Danio rerio atr, Serine/threonine-protein kinase ATR

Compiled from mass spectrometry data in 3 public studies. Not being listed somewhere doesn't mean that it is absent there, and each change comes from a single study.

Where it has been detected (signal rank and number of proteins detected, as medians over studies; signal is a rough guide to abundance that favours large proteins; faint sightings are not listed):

- ventricle  rank 1700 of 5000 (1 study)
- atrium  rank 2400 of 5300 (1 study)
- sperm  rank 3100 of 4700 (1 study)

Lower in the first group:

- day 14 (stationary phase) vs day 8 (exponential phase) — zebrafish PAC2 embryonic cell line cultured cells — 8.3× (n=4)